**NFU1, NFU1 iron-sulfur cluster scaffold homolog, mitochondrial in Sus scrofa**

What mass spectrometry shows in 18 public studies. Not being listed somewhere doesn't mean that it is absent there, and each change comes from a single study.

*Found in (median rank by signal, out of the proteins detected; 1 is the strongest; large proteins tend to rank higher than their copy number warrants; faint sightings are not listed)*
- heart left ventricle — no. 780 of 2400 (2 studies, 730 to 840)
- skeletal muscle — no. 460 of 780 (1 study)
- fermented sausage (Sus scrofa with Lactococcus lactis) — no. 870 of 1900 (1 study)
- heart — no. 820 of 1400 (1 study)
- heart — no. 1100 of 2400 (1 study)
- pancreatic ductal organoids — no. 2200 of 8300 (1 study)
- peripheral blood mononuclear cells — no. 1300 of 2800 (1 study)
- anterior pituitary cells — no. 1900 of 6400 (1 study)
- lung — no. 1700 of 4600 (1 study)
- granulosa cells — no. 1400 of 3100 (1 study)
- skeletal muscle — no. 1500 of 3000 (1 study)
- liver — no. 2000 of 5600 (1 study)
- longissimus dorsi muscle — no. 2000 of 5100 (1 study)
- cerebral cortex — no. 2100 of 4600 (1 study)
- pancreas — no. 2900 of 6500 (2 studies, 2200 to 3700)
- caudate nucleus — no. 3100 of 5100 (1 study)
- lung — no. 4100 of 6100 (1 study)